Homo sapiens B4E365 cDNA FLJ56210, highly similar to Zinc phosphodiesterase ELAC protein 2

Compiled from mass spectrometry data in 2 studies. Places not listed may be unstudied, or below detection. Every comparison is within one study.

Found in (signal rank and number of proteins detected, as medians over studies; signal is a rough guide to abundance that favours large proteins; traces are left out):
  SEM cells [#2700 of 8100 (1 study)]
  KCNR cells [#4000 of 8700 (1 study)]
  Mast97 cells [#4200 of 8700 (1 study)]
  MAST109 cells [#4200 of 8700 (1 study)]
  SH-SY5Y cells [#4800 of 8700 (1 study)]